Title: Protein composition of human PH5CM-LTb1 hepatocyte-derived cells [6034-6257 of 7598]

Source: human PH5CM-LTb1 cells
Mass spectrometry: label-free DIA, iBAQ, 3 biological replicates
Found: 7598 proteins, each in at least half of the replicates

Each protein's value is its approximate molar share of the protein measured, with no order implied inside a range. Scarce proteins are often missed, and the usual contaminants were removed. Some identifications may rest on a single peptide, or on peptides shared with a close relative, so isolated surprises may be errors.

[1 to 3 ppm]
ATP-binding cassette sub-family A member 6 (ABCA6)
ATP-binding cassette sub-family D member 1 (ABCD1)
Actin-related protein 6 (ACTR6)
Double-stranded RNA-specific editase 1 (ADARB1)
Angiogenic factor with G patch and FHA domains 1 (AGGF1)
AKT-interacting protein (AKTIP)
S-adenosylmethionine decarboxylase proenzyme (AMD1)
AP-3 complex subunit mu-2 (AP3M2)
Apoptotic protease-activating factor 1 (APAF1)
Amyloid-beta A4 precursor protein-binding family A member 3 (APBA3)
Rho GTPase-activating protein 23 (ARHGAP23)
AT-rich interactive domain-containing protein 4A (ARID4A)
AT-rich interactive domain-containing protein 4B (ARID4B)
Ankyrin repeat and SOCS box protein 9 (ASB9)
Autophagy-related protein 2 homolog A (ATG2A)
Serine-protein kinase ATM (ATM)
Phospholipid-transporting ATPase IC (ATP8B1)
5-azacytidine-induced protein 2 (AZI2)
N-acetyllactosaminide beta-1,3-N-acetylglucosaminyltransferase 2 (B3GNT2)
Protein BANP (BANP)
BCAS3 microtubule associated cell migration factor (BCAS3)
Baculoviral IAP repeat-containing protein 2 (BIRC2)
Bridge-like lipid transfer protein family member 3A (BLTP3A)
Breast cancer type 1 susceptibility protein (BRCA1)
BTB/POZ domain-containing protein 2 (BTBD2)
Butyrophilin subfamily 2 member A1 (BTN2A1)
Uncharacterized protein C6orf47 (C6orf47)
Bombesin receptor-activated protein C6orf89 (C6orf89)
CDK2-associated and cullin domain-containing protein 1 (CACUL1)
Calpain-5 (CAPN5)
Cytosolic arginine sensor for mTORC1 subunit 2 (CASTOR2)
CD109 antigen (CD109)
Cyclin-dependent kinase 16 (CDK16)
Centromere protein K (CENPK)
Centromere protein N (CENPN)
Centrosomal protein of 78 kDa (CEP78)
Cocaine esterase (CES2)
Chromodomain-helicase-DNA-binding protein 2 (CHD2)
Chromodomain-helicase-DNA-binding protein 3 (CHD3)
Calmegin (CLGN)
Chloride intracellular channel protein 3 (CLIC3)
Cytochrome c oxidase assembly factor 1 homolog (COA1)
Ubiquinone biosynthesis O-methyltransferase, mitochondrial (COQ3)
Ubiquinone biosynthesis protein COQ4 homolog, mitochondrial (COQ4)
Cathepsin E (CTSE)
Ubiquitin carboxyl-terminal hydrolase CYLD (CYLD)
Dysbindin domain-containing protein 1 (DBNDD1)
DDB1- and CUL4-associated factor 5 (DCAF5)
mRNA-decapping enzyme 1B (DCP1B)
Triacylglycerol hydrolase DDHD2 (DDHD2)
ATP-dependent DNA helicase DDX11 (DDX11)
Putative ATP-dependent DNA helicase DDX11-like protein 8 (DDX11L8)
Dehydrogenase/reductase SDR family member 13 (DHRS13)
Probable ATP-dependent RNA helicase DHX40 (DHX40)
DIS3-like exonuclease 1 (DIS3L)
DnaJ homolog subfamily C member 30, mitochondrial (DNAJC30)
Diphthine--ammonia ligase (DPH6)
tRNA-uridine aminocarboxypropyltransferase 2 (DTWD2)
E2F-associated phosphoprotein (EAPP)
Eukaryotic translation initiation factor 5A-2 (EIF5A2)
BRCA2-interacting transcriptional repressor EMSY (EMSY)
Enkurin domain-containing protein 1 (ENKD1)
Ephrin type-B receptor 4 (EPHB4)
DNA excision repair protein ERCC-5 (ERCC5)
Ethanolamine kinase 1 (ETNK1)
Coagulation factor X (F10)
Protein FAM117B (FAM117B)
Protein FAM168A (FAM168A)
F-box/LRR-repeat protein 19 (FBXL19)
F-box only protein 30 (FBXO30)
F-box only protein 38 (FBXO38)
F-BAR and double SH3 domains protein 1 (FCHSD1)
Fermitin family homolog 3 (FERMT3)
Flavin-containing monooxygenase 5 (FMO5)
Folliculin-interacting protein 2 (FNIP2)
Hepatocyte nuclear factor 3-gamma (FOXA3)
Guanylate-binding protein 1 (GBP1)
Growth/differentiation factor 15 (GDF15)
Growth factor receptor-bound protein 7 (GRB7)
Glucoside xylosyltransferase 1 (GXYLT1)
GDH/6PGL endoplasmic bifunctional protein (H6PD)
3-hydroxy-3-methylglutaryl-coenzyme A reductase (HMGCR)
Basement membrane-specific heparan sulfate proteoglycan core protein (HSPG2)
Gamma-interferon-inducible lysosomal thiol reductase (IFI30)
Immunoglobulin superfamily member 8 (IGSF8)
Interferon regulatory factor 9 (IRF9)
Integral membrane protein 2B (ITM2B)
Protein Jade-3 (JADE3)
KN motif and ankyrin repeat domain-containing protein 1 (KANK1)
Histone acetyltransferase KAT2A (KAT2A)
Kelch repeat and BTB domain-containing protein 6 (KBTBD6)
Calcium-activated potassium channel subunit alpha-1 (KCNMA1)
BTB/POZ domain-containing protein KCTD3 (KCTD3)
Kelch-like protein 21 (KLHL21)
Kynurenine--oxoglutarate transaminase 1 (KYAT1)
LINE-1 type transposase domain-containing protein 1 (L1TD1)
Protein LBH (LBH)
tRNA wybutosine-synthesizing protein 4 (LCMT2)
Lysophospholipid acyltransferase 5 (LPCAT3)
Phosphatidate phosphatase LPIN1 (LPIN1)
LysM and putative peptidoglycan-binding domain-containing protein 1 (LYSMD1)
Macoilin (MACO1)
Repressor of RNA polymerase III transcription MAF1 homolog (MAF1)
Melanoma-associated antigen D1 (MAGED1)
Mitogen-activated protein kinase kinase kinase 11 (MAP3K11)
E3 ubiquitin-protein ligase MARCHF7 (MARCHF7)
MAP3K12-binding inhibitory protein 1 (MBIP)
Mediator of RNA polymerase II transcription subunit 19 (MED19)
Mediator of RNA polymerase II transcription subunit 22 (MED22)
Mesoderm-specific transcript homolog protein (MEST)
Monoglyceride lipase (MGLL)
E3 ubiquitin-protein ligase MGRN1 (MGRN1)
Protein AF1q (MLLT11)
Male-specific lethal 1 homolog (MSL1)
Myotubularin-related protein 10 (MTMR10)
Mucin-13 (MUC13)
Unconventional myosin-If (MYO1F)
N-acylneuraminate-9-phosphatase (NANP)
NBAS subunit of NRZ tethering complex (NBAS)
NEDD4 family-interacting protein 2 (NDFIP2)
Neugrin (NGRN)
NF-kappa-B inhibitor-interacting Ras-like protein 1 (NKIRAS1)
GATOR1 complex protein NPRL3 (NPRL3)
Neuroplastin (NPTN)
COUP transcription factor 2 (NR2F2)
Nuclear receptor subfamily 2 group F member 6 (NR2F6)
Netrin-4 (NTN4)
Mitochondrial coenzyme A diphosphatase NUDT8 (NUDT8)
OTU domain-containing protein 5 (OTUD5)
POZ-, AT hook-, and zinc finger-containing protein 1 (PATZ1)
Phenazine biosynthesis-like domain-containing protein (PBLD)
Programmed cell death 1 ligand 2 (PDCD1LG2)
All trans-polyprenyl-diphosphate synthase PDSS2 (PDSS2)
GPI ethanolamine phosphate transferase 2, catalytic subunit (PIGG)
GPI ethanolamine phosphate transferase 3, catalytic subunit (PIGO)
Membrane-associated phosphatidylinositol transfer protein 1 (PITPNM1)
DNA-directed RNA polymerase III subunit RPC8 (POLR3H)
Protein phosphatase 1 regulatory subunit 16A (PPP1R16A)
cAMP-dependent protein kinase catalytic subunit beta (PRKACB)
Major prion protein (PRNP)
Vitamin K-dependent protein C (PROC)
Serine protease 48 (PRSS48)
Prostate tumor-overexpressed gene 1 protein (PTOV1)
Pyridine nucleotide-disulfide oxidoreductase domain-containing protein 1 (PYROXD1)
Glutamine and serine-rich protein 1 (QSER1)
Ral GTPase-activating protein subunit beta (RALGAPB)
Ras-specific guanine nucleotide-releasing factor RalGPS2 (RALGPS2)
Rabenosyn-5 (RBSN)
Arginine-glutamic acid dipeptide repeats protein (RERE)
Regucalcin (RGN)
Rho-related GTP-binding protein RhoF (RHOF)
Serine/threonine-protein kinase RIO3 (RIOK3)
Ribonuclease T2 (RNASET2)
E3 ubiquitin-protein ligase RNF115 (RNF115)
E3 ubiquitin-protein ligase RNF13 (RNF13)
E3 ubiquitin-protein ligase RNF185 (RNF185)
E3 ubiquitin-protein ligase RNF187 (RNF187)
E3 ubiquitin-protein ligase RNF213 (RNF213)
Large ribosomal subunit protein eL42 (RPL36A)
GTP-binding protein RAD (RRAD)
AP-4 complex accessory subunit RUSC1 (RUSC1)
Plasma serine protease inhibitor (SERPINA5)
SEC14 domain and spectrin repeat-containing protein 1 (SESTD1)
SET domain-containing protein 4 (SETD4)
Seizure 6-like protein 2 (SEZ6L2)
Protein Shroom1 (SHROOM1)
Monocarboxylate transporter 2 (SLC16A7)
Solute carrier family 35 member F2 (SLC35F2)
Zinc transporter ZIP11 (SLC39A11)
Zinc transporter ZIP6 (SLC39A6)
Sodium bicarbonate cotransporter 3 (SLC4A7)
Sodium- and chloride-dependent taurine transporter (SLC6A6)
N-lysine methyltransferase SMYD2 (SMYD2)
Transcription factor SOX-9 (SOX9)
Mitochondrial inner membrane m-AAA protease component paraplegin (SPG7)
Sphingosine kinase 1 (SPHK1)
Protein sprouty homolog 4 (SPRY4)
Signal transducer and activator of transcription 5B (STAT5B)
Syntaxin-binding protein 6 (STXBP6)
Sulfotransferase 1C4 (SULT1C4)
Syncoilin (SYNC)
Nesprin-1 (SYNE1)
Synemin (SYNM)
E3 ubiquitin-protein ligase synoviolin (SYVN1)
Transport and Golgi organization protein 6 homolog (TANGO6)
tRNA (guanosine(18)-2'-O)-methyltransferase TARBP1 (TARBP1)
TBC1 domain family member 25 (TBC1D25)
TBC1 domain family member 7 (TBC1D7)
Transcription factor 20 (TCF20)
Tudor domain-containing protein 7 (TDRD7)
Transcription factor E3 (TFE3)
Tissue factor pathway inhibitor (TFPI)
Acyl-coenzyme A thioesterase THEM4 (THEM4)
Transducin-like enhancer protein 3 (TLE3)
Talin-2 (TLN2)
Delta(14)-sterol reductase TM7SF2 (TM7SF2)
Transmembrane protein 102 (TMEM102)
Transmembrane protein 14C (TMEM14C)
Mechanosensitive cation channel TMEM63B (TMEM63B)
E3 ubiquitin-protein ligase TRAF7 (TRAF7)
tRNA dimethylallyltransferase (TRIT1)
tRNA:m(4)X modification enzyme TRM13 homolog (TRMT13)
Testis-specific Y-encoded-like protein 2 (TSPYL2)
Dolichyl-diphosphooligosaccharide--protein glycosyltransferase subunit TUSC3 (TUSC3)
Ubiquitin-conjugating enzyme E2 E2 (UBE2E2)
Serine/threonine-protein kinase ULK1 (ULK1)
Ubiquitin carboxyl-terminal hydrolase 3 (USP3)
Ubiquitin carboxyl-terminal hydrolase 32 (USP32)
WD repeat-containing protein 37 (WDR37)
Protein wntless homolog (WLS)
Serine/threonine-protein kinase WNK4 (WNK4)
Protein Wnt-5b (WNT5B)
Protein YAE1 homolog (YAE1)
Zinc finger and BTB domain-containing protein 7A (ZBTB7A)
Palmitoyltransferase ZDHHC6 (ZDHHC6)
Zinc finger C3H1 domain-containing protein (ZFC3H1)
Zinc finger FYVE domain-containing protein 1 (ZFYVE1)
Zinc fingers and homeoboxes protein 3 (ZHX3)
Zinc finger protein 106 (ZNF106)
Zinc finger protein 280C (ZNF280C)
Zinc finger protein 34 (ZNF34)
Zinc finger protein 362 (ZNF362)
Zinc finger protein 740 (ZNF740)
Protein zyg-11 homolog B (ZYG11B)